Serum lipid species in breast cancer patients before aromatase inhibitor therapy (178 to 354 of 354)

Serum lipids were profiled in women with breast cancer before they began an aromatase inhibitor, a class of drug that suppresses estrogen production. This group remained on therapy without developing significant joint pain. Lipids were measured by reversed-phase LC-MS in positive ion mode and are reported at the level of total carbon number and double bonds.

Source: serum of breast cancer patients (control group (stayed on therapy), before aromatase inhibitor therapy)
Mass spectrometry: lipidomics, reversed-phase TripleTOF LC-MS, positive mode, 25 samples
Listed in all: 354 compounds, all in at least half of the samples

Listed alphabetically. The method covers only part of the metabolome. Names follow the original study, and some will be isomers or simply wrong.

PE 38:6
PE 40:6
PE P-34:1
PE P-34:2
PE P-36:1
PE P-36:2
PE P-36:3
PE P-36:4
PE P-36:5
PE P-38:1
PE P-38:2
PE P-38:3
PE P-38:4
PE P-38:5
PE P-38:6
PE P-40:4
PE P-40:5
PE P-40:6
PE P-42:6
SM 28:1
SM 30:0
SM 30:1
SM 31:1
SM 32:0
SM 32:1
SM 32:2
SM 33:0
SM 33:1
SM 33:2
SM 34:0
SM 34:1
SM 34:2
SM 35:1
SM 35:2
SM 36:0
SM 36:1
SM 36:2
SM 37:0
SM 37:1
SM 37:2
SM 38:0
SM 38:1
SM 38:2
SM 38:4
SM 39:1
SM 39:2
SM 39:4
SM 40:1
SM 40:2
SM 40:4
SM 41:1
SM 41:2
SM 41:4
SM 42:1
SM 42:2
SM 42:4
SM 43:1
SM 43:2
SM 43:4
SM 44:1
SM 44:2
SM with a 21:0 acyl chain
TG 40:0
TG 40:1
TG 42:0
TG 42:1
TG 42:2
TG 44:1
TG 44:2
TG 46:0
TG 46:1
TG 46:2
TG 46:3
TG 48:0
TG 48:1
TG 48:2
TG 48:3
TG 49:0
TG 49:1
TG 49:2
TG 49:3
TG 49:4
TG 50:0
TG 50:1
TG 50:2
TG 50:3
TG 50:4
TG 50:5
TG 51:1
TG 51:2
TG 51:3
TG 51:4
TG 51:5
TG 51:6
TG 52:0
TG 52:1
TG 52:2
TG 52:3
TG 52:4
TG 52:5
TG 52:6
TG 52:7
TG 53:0
TG 53:1
TG 53:2
TG 53:3
TG 53:4
TG 53:5
TG 53:6
TG 53:7
TG 54:0
TG 54:1
TG 54:2
TG 54:3
TG 54:4
TG 54:5
TG 54:6
TG 54:7
TG 54:8
TG 54:9
TG 55:1
TG 55:2
TG 55:3
TG 55:4
TG 55:5
TG 55:6
TG 55:7
TG 55:8
TG 55:9
TG 56:0
TG 56:1
TG 56:10
TG 56:11
TG 56:2
TG 56:3
TG 56:4
TG 56:5
TG 56:6
TG 56:7
TG 56:8
TG 56:9
TG 57:1
TG 57:10
TG 57:2
TG 57:3
TG 57:6
TG 57:7
TG 57:8
TG 58:1
TG 58:10
TG 58:11
TG 58:2
TG 58:3
TG 58:4
TG 58:5
TG 58:6
TG 58:7
TG 58:8
TG 58:9
TG 59:3
TG 60:1
TG 60:10
TG 60:11
TG 60:12
TG 60:2
TG 60:3
TG 60:4
TG 60:5
TG 60:6
TG 60:8
TG 60:9
TG 61:2
TG 62:1
TG 62:11
TG 62:12
TG 62:2
TG 62:3